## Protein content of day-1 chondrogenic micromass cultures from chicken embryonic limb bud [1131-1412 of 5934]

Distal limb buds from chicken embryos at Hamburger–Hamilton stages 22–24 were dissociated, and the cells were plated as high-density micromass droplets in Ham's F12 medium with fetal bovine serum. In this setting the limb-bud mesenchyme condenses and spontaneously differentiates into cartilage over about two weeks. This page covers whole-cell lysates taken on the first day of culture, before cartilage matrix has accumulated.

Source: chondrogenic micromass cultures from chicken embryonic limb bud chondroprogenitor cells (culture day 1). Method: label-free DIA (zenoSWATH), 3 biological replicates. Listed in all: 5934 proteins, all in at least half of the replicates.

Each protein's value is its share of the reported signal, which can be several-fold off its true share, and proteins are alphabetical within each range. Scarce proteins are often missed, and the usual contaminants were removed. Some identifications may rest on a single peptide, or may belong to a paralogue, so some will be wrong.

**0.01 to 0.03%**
{"gene_name": "A0A1D5NXV3", "protein": "Aspartate beta-hydroxylase"}
{"gene_name": "A0A3Q2TRP3", "protein": "Uncharacterized protein"}
{"gene_name": "A0A3Q2U2D3", "protein": "RIX1 domain-containing protein"}
{"gene_name": "A0A3Q2U5G4", "protein": "LRRCT domain-containing protein"}
{"gene_name": "A0A3Q2U7Q1", "protein": "Uncharacterized protein"}
{"gene_name": "A0A3Q2UHD3", "protein": "Mitochondrial ribosomal protein L4"}
{"gene_name": "A0A3Q2UMD8", "protein": "Uncharacterized protein"}
{"gene_name": "ABCF2", "protein": "Uncharacterized protein"}
{"gene_name": "ACADS", "protein": "Uncharacterized protein"}
{"gene_name": "ACO1", "protein": "Citrate hydro-lyase"}
{"gene_name": "ACOT9", "protein": "Uncharacterized protein"}
{"gene_name": "ADD1", "protein": "Aldolase_II domain-containing protein"}
{"gene_name": "ADPGK", "protein": "Uncharacterized protein"}
{"gene_name": "AFG3L2", "protein": "AAA domain-containing protein"}
{"gene_name": "AKAP17A", "protein": "RRM domain-containing protein"}
{"gene_name": "AKT1", "protein": "RAC-PK-alpha"}
{"gene_name": "ALDH5A1", "protein": "Succinate-semialdehyde dehydrogenase"}
{"gene_name": "aldolase", "protein": "Fructose-bisphosphate aldolase"}
{"gene_name": "ANKRD22", "protein": "ANK_REP_REGION domain-containing protein"}
{"gene_name": "AP3M1", "protein": "AP-3 complex subunit mu-1"}
{"gene_name": "APRT", "protein": "Adenine phosphoribosyltransferase"}
{"gene_name": "ARHGDIB", "protein": "Uncharacterized protein"}
{"gene_name": "ARMC6", "protein": "Uncharacterized protein"}
{"gene_name": "ASPH", "protein": "Asp-B-Hydro_N domain-containing protein"}
{"gene_name": "ATOX1", "protein": "HMA domain-containing protein"}
{"gene_name": "ATP2B1", "protein": "Calcium-transporting ATPase"}
{"gene_name": "ATP6", "protein": "ATP synthase subunit a"}
{"gene_name": "ATP6V1B2", "protein": "Vacuolar proton pump subunit B"}
{"gene_name": "ATP6V1E1", "protein": "Uncharacterized protein"}
{"gene_name": "BCAP31", "protein": "Endoplasmic reticulum transmembrane protein"}
{"gene_name": "BCL7B", "protein": "Uncharacterized protein"}
{"gene_name": "BHMT2", "protein": "Hcy-binding domain-containing protein"}
{"gene_name": "BYSL", "protein": "Uncharacterized protein"}
{"gene_name": "C14orf2", "protein": "6.8 kDa mitochondrial proteolipid"}
{"gene_name": "C26H6ORF125", "protein": "Mitochondrial nucleoid factor 1"}
{"gene_name": "C8H1orf52", "protein": "Uncharacterized protein"}
{"gene_name": "CAB39", "protein": "Uncharacterized protein"}
{"gene_name": "CAMK2A", "protein": "Calcium/calmodulin-dependent protein kinase"}
{"gene_name": "CAMK2D", "protein": "Calcium/calmodulin-dependent protein kinase"}
{"gene_name": "CAPN1", "protein": "Calpain-1 catalytic subunit"}
{"gene_name": "CENPE", "protein": "Kinesin motor domain-containing protein"}
{"gene_name": "CHRAC1", "protein": "CBFD_NFYB_HMF domain-containing protein"}
{"gene_name": "CLTA", "protein": "Clathrin light chain"}
{"gene_name": "CLTB", "protein": "Clathrin light chain"}
{"gene_name": "COPS4", "protein": "COP9 signalosome complex subunit 4"}
{"gene_name": "COPS5", "protein": "MPN domain-containing protein"}
{"gene_name": "COPZ1", "protein": "Coatomer subunit zeta"}
{"gene_name": "COX7A2L", "protein": "Uncharacterized protein"}
{"gene_name": "CPOX", "protein": "Coproporphyrinogen oxidase"}
{"gene_name": "CPSF3", "protein": "Uncharacterized protein"}
{"gene_name": "CREPT", "protein": "Cell-cycle related and expression-elevated protein in tumor"}
{"gene_name": "CRTAP", "protein": "Cartilage-associated protein"}
{"gene_name": "CSK", "protein": "Tyrosine-protein kinase"}
{"gene_name": "CTNND1", "protein": "Uncharacterized protein"}
{"gene_name": "CTSC", "protein": "Cathepsin C"}
{"gene_name": "CUL3", "protein": "CULLIN_2 domain-containing protein"}
{"gene_name": "CWC15", "protein": "Uncharacterized protein"}
{"gene_name": "CYFIP1", "protein": "Cytoplasmic FMR1-interacting protein"}
{"gene_name": "DCAF7", "protein": "WD_REPEATS_REGION domain-containing protein"}
{"gene_name": "DCPS", "protein": ""}
{"gene_name": "DDX18", "protein": "RNA helicase"}
{"gene_name": "DDX27", "protein": "RNA helicase"}
{"gene_name": "DDX42", "protein": "RNA helicase"}
{"gene_name": "DDX46", "protein": "RNA helicase"}
{"gene_name": "DECR1", "protein": "Uncharacterized protein"}
{"gene_name": "DHCR7", "protein": "Uncharacterized protein"}
{"gene_name": "DHRS7", "protein": "Uncharacterized protein"}
{"gene_name": "DHX30", "protein": "RNA helicase"}
{"gene_name": "DNAJC10", "protein": "DnaJ homolog subfamily C member 10"}
{"gene_name": "DNAJC7", "protein": "Uncharacterized protein"}
{"gene_name": "DNPEP", "protein": "Aspartyl aminopeptidase"}
{"gene_name": "DPM1", "protein": "Dolichol-phosphate mannosyltransferase subunit 1"}
{"gene_name": "DPYSL3", "protein": "Amidohydro-rel domain-containing protein"}
{"gene_name": "DTYMK", "protein": "dTMP kinase"}
{"gene_name": "EDF1", "protein": "Endothelial differentiation-related factor 1 homolog"}
{"gene_name": "EIF3K", "protein": "Eukaryotic translation initiation factor 3 subunit K"}
{"gene_name": "EML4", "protein": "Uncharacterized protein"}
{"gene_name": "ETFDH", "protein": "Electron transfer flavoprotein-ubiquinone oxidoreductase"}
{"gene_name": "EWSR1", "protein": "Uncharacterized protein"}
{"gene_name": "F1P0P3", "protein": "Stomatin like 2"}
{"gene_name": "F1P1M9", "protein": "SAFB like transcription modulator"}
{"gene_name": "FADD", "protein": "Uncharacterized protein"}
{"gene_name": "FAHD2A", "protein": "FAA_hydrolase domain-containing protein"}
{"gene_name": "FAM103A1", "protein": "Family with sequence similarity 103 member A1"}
{"gene_name": "FAM162A", "protein": "Uncharacterized protein"}
{"gene_name": "FAM49A", "protein": "DUF1394 domain-containing protein"}
{"gene_name": "FARSA", "protein": "Phenylalanine--tRNA ligase"}
{"gene_name": "FBN1", "protein": "Uncharacterized protein"}
{"gene_name": "FHL3", "protein": "Uncharacterized protein"}
{"gene_name": "FKBP7", "protein": "Peptidylprolyl isomerase"}
{"gene_name": "FXR1", "protein": "Uncharacterized protein"}
{"gene_name": "G4WW42", "protein": "Beta-actin"}
{"gene_name": "GMPS", "protein": "Glutamine amidotransferase"}
{"gene_name": "GNAL", "protein": "Uncharacterized protein"}
{"gene_name": "HCFC2", "protein": "Uncharacterized protein"}
{"gene_name": "HDGFRP2", "protein": "PWWP domain-containing protein"}
{"gene_name": "HGS", "protein": "Hepatocyte growth factor-regulated tyrosine kinase substrate"}
{"gene_name": "HN1L", "protein": "Uncharacterized protein"}
{"gene_name": "HSD17B4", "protein": "17-beta-hydroxysteroid dehydrogenase type IV"}
{"gene_name": "IBR", "protein": "Nrf1_DNA-bind domain-containing protein"}
{"gene_name": "IDE", "protein": "Uncharacterized protein"}
{"gene_name": "IGF2BP2", "protein": "Uncharacterized protein"}
{"gene_name": "IK", "protein": "Uncharacterized protein"}
{"gene_name": "INSRR", "protein": "Tyrosine-protein kinase receptor"}
{"gene_name": "INTS5", "protein": "INTS5_C domain-containing protein"}
{"gene_name": "INTS8", "protein": "Uncharacterized protein"}
{"gene_name": "ITGB3", "protein": "Integrin beta"}
{"gene_name": "KIF2A", "protein": "Kinesin-like protein"}
{"gene_name": "KLC2", "protein": "Kinesin light chain"}
{"gene_name": "KRR1", "protein": "KRR1 small subunit processome component"}
{"gene_name": "LAMB1", "protein": "Laminin subunit beta-1"}
{"gene_name": "LAMP1", "protein": "Lysosome-associated membrane glycoprotein 1"}
{"gene_name": "LANCL1", "protein": "Uncharacterized protein"}
{"gene_name": "LOC107049542", "protein": "Uncharacterized protein"}
{"gene_name": "LOC107049719", "protein": "Proteasome subunit beta"}
{"gene_name": "LOC107050604", "protein": "EF-hand domain-containing protein"}
{"gene_name": "LOC107056305", "protein": "DNA-directed RNA polymerase"}
{"gene_name": "LOC112529929", "protein": "IF rod domain-containing protein"}
{"gene_name": "LOC112530170", "protein": "SEC63 domain-containing protein"}
{"gene_name": "LOC430067", "protein": "Dynamin GTPase"}
{"gene_name": "LPCAT2", "protein": "Uncharacterized protein"}
{"gene_name": "LSM4", "protein": "U6 snRNA-associated Sm-like protein LSm4"}
{"gene_name": "LTBP1", "protein": "Uncharacterized protein"}
{"gene_name": "LUC7L2", "protein": "Uncharacterized protein"}
{"gene_name": "LUC7L3", "protein": "Uncharacterized protein"}
{"gene_name": "MARS", "protein": "Methionine--tRNA ligase, cytoplasmic"}
{"gene_name": "MB21D2", "protein": "Mab-21 domain-containing protein"}
{"gene_name": "MEAF6", "protein": "Chromatin modification-related protein MEAF6"}
{"gene_name": "MECOM", "protein": "Uncharacterized protein"}
{"gene_name": "MEMO1", "protein": "Mediator of ErbB2-driven cell motility 1"}
{"gene_name": "MLEC", "protein": "Malectin domain-containing protein"}
{"gene_name": "MOB1A", "protein": "Uncharacterized protein"}
{"gene_name": "MPP6", "protein": "Uncharacterized protein"}
{"gene_name": "MRPL10", "protein": "Uncharacterized protein"}
{"gene_name": "MRPL16", "protein": "39S ribosomal protein L16, mitochondrial"}
{"gene_name": "MRPL19", "protein": "Uncharacterized protein"}
{"gene_name": "MRPL20", "protein": "Uncharacterized protein"}
{"gene_name": "MRPL23", "protein": "Uncharacterized protein"}
{"gene_name": "MRPL24", "protein": "KOW domain-containing protein"}
{"gene_name": "MRPS28", "protein": "Uncharacterized protein"}
{"gene_name": "MRPS5", "protein": "S5 DRBM domain-containing protein"}
{"gene_name": "MVK", "protein": "Mevalonate kinase"}
{"gene_name": "NAA25", "protein": "TPR_REGION domain-containing protein"}
{"gene_name": "NAE1", "protein": "NEDD8-activating enzyme E1 regulatory subunit"}
{"gene_name": "NAPA", "protein": "Uncharacterized protein"}
{"gene_name": "NCAM1", "protein": "Neural cell adhesion molecule 1"}
{"gene_name": "NCKAP1", "protein": "Uncharacterized protein"}
{"gene_name": "ND1", "protein": "NADH-ubiquinone oxidoreductase chain 1"}
{"gene_name": "NDUFA11", "protein": "Complex I-B14.7"}
{"gene_name": "NDUFA7", "protein": "Complex I-B14.5a"}
{"gene_name": "NDUFB3", "protein": "Complex I-B12"}
{"gene_name": "NDUFS3", "protein": "Complex I-30kD"}
{"gene_name": "NDUFS7", "protein": "Complex I-20kD"}
{"gene_name": "NEK6", "protein": "Protein kinase domain-containing protein"}
{"gene_name": "NFS1", "protein": "Cysteine desulfurase, mitochondrial"}
{"gene_name": "NOP14", "protein": "Uncharacterized protein"}
{"gene_name": "NSDHL", "protein": "3Beta_HSD domain-containing protein"}
{"gene_name": "NSF", "protein": "Vesicle-fusing ATPase"}
{"gene_name": "NT5DC2", "protein": "Uncharacterized protein"}
{"gene_name": "NUP62", "protein": "Nsp1_C domain-containing protein"}
{"gene_name": "NUP85", "protein": "Nuclear pore complex protein Nup85"}
{"gene_name": "O42134", "protein": "Calcium-activated neutral proteinase small subunit"}
{"gene_name": "O57580", "protein": "High molecular mass nuclear antigen"}
{"gene_name": "OGFOD1", "protein": "2-oxoglutarate and iron-dependent oxygenase domain-containing protein 1"}
{"gene_name": "OSTF1", "protein": "Osteoclast-stimulating factor 1"}
{"gene_name": "P4HA1", "protein": "Procollagen-proline 4-dioxygenase"}
{"gene_name": "PAIP1", "protein": "MIF4G domain-containing protein"}
{"gene_name": "PCCB", "protein": "Uncharacterized protein"}
{"gene_name": "PDCD11", "protein": "Uncharacterized protein"}
{"gene_name": "PDLIM7", "protein": "PDZ and LIM domain protein 7"}
{"gene_name": "PEPD", "protein": "AMP_N domain-containing protein"}
{"gene_name": "PGLS", "protein": "6-phosphogluconolactonase"}
{"gene_name": "PHF6", "protein": "Uncharacterized protein"}
{"gene_name": "PHPT1", "protein": "14 kDa phosphohistidine phosphatase"}
{"gene_name": "PIN4", "protein": "Peptidyl-prolyl cis-trans isomerase"}
{"gene_name": "PIP4K2A", "protein": "PIPK domain-containing protein"}
{"gene_name": "PITPNA", "protein": "Uncharacterized protein"}
{"gene_name": "PLRG1", "protein": "WD_REPEATS_REGION domain-containing protein"}
{"gene_name": "PMPCB", "protein": ""}
{"gene_name": "PNN", "protein": "Pinin"}
{"gene_name": "POFUT1", "protein": "GDP-fucose protein O-fucosyltransferase 1"}
{"gene_name": "POGLUT1", "protein": "CAP10 domain-containing protein"}
{"gene_name": "POLDIP3", "protein": "RRM domain-containing protein"}
{"gene_name": "POLR2B", "protein": "DNA-directed RNA polymerase subunit beta"}
{"gene_name": "POLR2C", "protein": "RPOLD domain-containing protein"}
{"gene_name": "POLR2E", "protein": "DNA-directed RNA polymerase II subunit E"}
{"gene_name": "POLR2K", "protein": "Uncharacterized protein"}
{"gene_name": "PPCS", "protein": "Uncharacterized protein"}
{"gene_name": "PPP1R7", "protein": "LRRcap domain-containing protein"}
{"gene_name": "PPP2R5D", "protein": "Serine/threonine protein phosphatase 2A regulatory subunit"}
{"gene_name": "PRIM1", "protein": "DNA primase"}
{"gene_name": "PRKAR1A", "protein": "cAMP-dependent protein kinase type I-alpha regulatory subunit"}
{"gene_name": "PRPF38B", "protein": "Pre-mRNA-splicing factor 38B"}
{"gene_name": "PRPF4", "protein": "WD_REPEATS_REGION domain-containing protein"}
{"gene_name": "PRPSAP2", "protein": "Phosphoribosyl pyrophosphate synthase-associated protein 2"}
{"gene_name": "PSIP1", "protein": "Lens epithelium-derived growth factor"}
{"gene_name": "PSMD5", "protein": "26S proteasome non-ATPase regulatory subunit 5"}
{"gene_name": "PSMG2", "protein": "Proteasome assembly chaperone 2"}
{"gene_name": "PTGR1", "protein": "15-oxoprostaglandin 13-reductase"}
{"gene_name": "PTK7", "protein": "Inactive tyrosine-protein kinase 7"}
{"gene_name": "PTPRS", "protein": "Protein-tyrosine-phosphatase"}
{"gene_name": "PUS1", "protein": "PseudoU_synth_1 domain-containing protein"}
{"gene_name": "Q9PSQ6", "protein": "Protein phosphatase-1M,"}
{"gene_name": "RAB21", "protein": "Ras-related protein Rab-21"}
{"gene_name": "RAB8B", "protein": "Uncharacterized protein"}
{"gene_name": "RAB9A", "protein": "Uncharacterized protein"}
{"gene_name": "RABIF", "protein": "Uncharacterized protein"}
{"gene_name": "RAD50", "protein": "Zinc-hook domain-containing protein"}
{"gene_name": "RANBP3", "protein": "RanBD1 domain-containing protein"}
{"gene_name": "RAP2A", "protein": "Uncharacterized protein"}
{"gene_name": "RARS2", "protein": "Arginyl-tRNA synthetase"}
{"gene_name": "rbf", "protein": "ATP synthase subunit e, mitochondrial"}
{"gene_name": "RBFOX2", "protein": "RNA binding protein fox-1 homolog 2"}
{"gene_name": "RBM22", "protein": "Pre-mRNA-splicing factor RBM22"}
{"gene_name": "RBM26", "protein": "Uncharacterized protein"}
{"gene_name": "RCJMB04_1j22", "protein": "Catalase"}
{"gene_name": "RCJMB04_7d16", "protein": "Rap1 GTPase-GDP dissociation stimulator 1"}
{"gene_name": "RFC4", "protein": "AAA domain-containing protein"}
{"gene_name": "RPA2", "protein": "RPA_C domain-containing protein"}
{"gene_name": "RPL37A", "protein": "60S ribosomal protein L37a"}
{"gene_name": "RRP12", "protein": "RRP12-like protein"}
{"gene_name": "RRS1", "protein": "Ribosome biogenesis regulatory protein"}
{"gene_name": "SAFB", "protein": "Uncharacterized protein"}
{"gene_name": "SAMM50", "protein": "POTRA domain-containing protein"}
{"gene_name": "SCAF8", "protein": "Uncharacterized protein"}
{"gene_name": "SCAMP2", "protein": "Secretory carrier-associated membrane protein"}
{"gene_name": "SCD", "protein": "FA_desaturase domain-containing protein"}
{"gene_name": "SCLY", "protein": "Aminotran_5 domain-containing protein"}
{"gene_name": "SDHC", "protein": "Succinate dehydrogenase cytochrome b560 subunit, mitochondrial"}
{"gene_name": "SEC24A", "protein": "Uncharacterized protein"}
{"gene_name": "SEC63", "protein": "J domain-containing protein"}
{"gene_name": "SERF2", "protein": "4F5 domain-containing protein"}
{"gene_name": "SGPL1", "protein": "Uncharacterized protein"}
{"gene_name": "SLC25A1", "protein": "Uncharacterized protein"}
{"gene_name": "SLC25A10", "protein": "Uncharacterized protein"}
{"gene_name": "SLC25A12", "protein": "Uncharacterized protein"}
{"gene_name": "SLC25A22", "protein": "Uncharacterized protein"}
{"gene_name": "SLK", "protein": "Non-specific serine/threonine protein kinase"}
{"gene_name": "SMARCB1", "protein": "Matrix metalloproteinase 11"}
{"gene_name": "SMC2", "protein": "Structural maintenance of chromosomes protein"}
{"gene_name": "SMC4", "protein": "Structural maintenance of chromosomes protein"}
{"gene_name": "SNRPC", "protein": "U1 small nuclear ribonucleoprotein C"}
{"gene_name": "SNW1", "protein": "SNW domain-containing protein 1"}
{"gene_name": "SPCS1", "protein": "Microsomal signal peptidase 12 kDa subunit"}
{"gene_name": "SQLE", "protein": "Squalene monooxygenase"}
{"gene_name": "SRP54", "protein": "Signal recognition particle 54 kDa protein"}
{"gene_name": "SRPRA", "protein": "SRP54 domain-containing protein"}
{"gene_name": "SRSF10", "protein": "RRM domain-containing protein"}
{"gene_name": "SRSF7L", "protein": "Serine/arginine-rich splicing factor 7"}
{"gene_name": "STK24", "protein": "Protein kinase domain-containing protein"}
{"gene_name": "STXBP1", "protein": "Syntaxin-binding protein 1"}
{"gene_name": "SUGT1", "protein": "Uncharacterized protein"}
{"gene_name": "TAF2", "protein": "Transcription initiation factor TFIID 150 kDa subunit"}
{"gene_name": "TAX1BP3", "protein": "Tax1-binding protein 3"}
{"gene_name": "TBCC", "protein": "Tubulin-folding cofactor C"}
{"gene_name": "TEAD1", "protein": "Transcriptional enhancer factor TEF-5"}
{"gene_name": "TFRC", "protein": "Transferrin receptor protein 1"}
{"gene_name": "THOC1", "protein": "Death domain-containing protein"}
{"gene_name": "THOC5", "protein": "THO complex subunit 5 homolog"}
{"gene_name": "TIAL1", "protein": "Uncharacterized protein"}
{"gene_name": "TIMM23B", "protein": "Mitochondrial import inner membrane translocase subunit TIM23"}
{"gene_name": "TM9SF3", "protein": "Transmembrane 9 superfamily member"}
{"gene_name": "TM9SF4", "protein": "Transmembrane 9 superfamily member"}
{"gene_name": "TMED5", "protein": "GOLD domain-containing protein"}
{"gene_name": "TMEM167A", "protein": "Protein kish-A"}
{"gene_name": "TRAM", "protein": "TLC domain-containing protein"}
{"gene_name": "TRMT1L", "protein": "TRMT1-like protein"}
{"gene_name": "TRNT1", "protein": "Uncharacterized protein"}
{"gene_name": "TSPAN3", "protein": "Tetraspanin"}
{"gene_name": "TSPO", "protein": "Uncharacterized protein"}
{"gene_name": "TTLL12", "protein": "Uncharacterized protein"}
{"gene_name": "TXNRD3", "protein": "Thioredoxin-disulfide reductase"}
{"gene_name": "UBE2E2", "protein": "UBC core domain-containing protein"}
{"gene_name": "UCH-L1", "protein": "Ubiquitin carboxyl-terminal hydrolase"}
{"gene_name": "UFL1", "protein": "E3 UFM1-protein ligase 1"}
{"gene_name": "USMG5", "protein": "Uncharacterized protein"}
{"gene_name": "VPS25", "protein": "ESCRT-II complex subunit VPS25"}
{"gene_name": "VPS26A", "protein": "Uncharacterized protein"}
{"gene_name": "WDR61", "protein": "WD repeat-containing protein 61"}
{"gene_name": "WLS", "protein": "Protein wntless homolog"}
{"gene_name": "XRN1", "protein": "Uncharacterized protein"}
{"gene_name": "YAP1", "protein": "Transcriptional coactivator YAP1"}